# 18S rRNA (guanine-N(7))-methyltransferase bud23 (bud23) in Schizosaccharomyces pombe [Q10162]

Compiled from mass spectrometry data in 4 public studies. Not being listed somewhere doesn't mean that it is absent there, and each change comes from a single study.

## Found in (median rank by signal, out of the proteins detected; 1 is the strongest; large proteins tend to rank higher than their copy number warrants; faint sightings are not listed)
• cultured cells: no. 1500 of 3600 (1 study)

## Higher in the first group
• phosphate starvation for 12 h vs phosphate-replete medium — culture medium of Schizosaccharomyces pombe cells grown in defined synthetic medium for 12 h — 1.9× (n=3)

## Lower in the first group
• thiamine (6 h, slp1 repression) vs 0 h — fission yeast p41-nmt1:slp1 cells grown in EMM — 1.9× (n=4)
• phosphate-free medium for 4 h vs before starvation — Schizosaccharomyces pombe whole-cell lysates — 1.8×
• phosphate-free medium for 8 h vs before starvation — Schizosaccharomyces pombe whole-cell lysates — 2.5×
• phosphate-free medium for 12 h vs before starvation — Schizosaccharomyces pombe whole-cell lysates — 2.8×
• phosphate-free medium for 24 h vs before starvation — Schizosaccharomyces pombe whole-cell lysates — 2.2×